## Proton-translocating NAD(P)(+) transhydrogenase (ROHU_020409) in Labeo rohita

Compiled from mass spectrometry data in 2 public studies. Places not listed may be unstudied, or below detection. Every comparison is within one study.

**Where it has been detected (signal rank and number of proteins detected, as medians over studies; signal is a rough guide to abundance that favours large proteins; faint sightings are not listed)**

* kidney; rank 58 of 820 (1 study)
* kidney (Labeo rohita with Edwardsiella tarda); rank 56 of 660 (1 study)
* intestine; rank 130 of 2000 (1 study)